Homo sapiens Nbla03646, Delta(24)-sterol reductase [Q3LIE7]

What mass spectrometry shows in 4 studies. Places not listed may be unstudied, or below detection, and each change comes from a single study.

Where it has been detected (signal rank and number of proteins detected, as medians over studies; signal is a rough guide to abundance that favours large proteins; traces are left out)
• T24 cells — rank 1300 of 5700 (1 study)
• JSQ-3 cells — rank 1100 of 3300 (1 study)
• SCC61 cells — rank 1300 of 3300 (1 study)
• SQ20B cells — rank 1700 of 3200 (1 study)
• AML cells — rank 3800 of 5700 (1 study)

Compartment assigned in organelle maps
• endoplasmic reticulum — CFBE41o- cells